# Macaca fascicularis HK1 hexokinase

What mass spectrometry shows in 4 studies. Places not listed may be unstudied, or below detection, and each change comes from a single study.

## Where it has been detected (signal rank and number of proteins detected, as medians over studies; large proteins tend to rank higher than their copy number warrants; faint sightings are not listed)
  sperm: #29 of 1500 (1 study)
  cerebral cortex: #89 of 5300 (1 study)
  spinal cord: #150 of 5200 (1 study)
  liver: #1800 of 4300 (1 study)

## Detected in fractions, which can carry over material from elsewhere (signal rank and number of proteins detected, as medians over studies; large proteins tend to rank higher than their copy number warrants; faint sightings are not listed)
  cerebral cortex, synaptosomes: #280 of 7900 (1 study)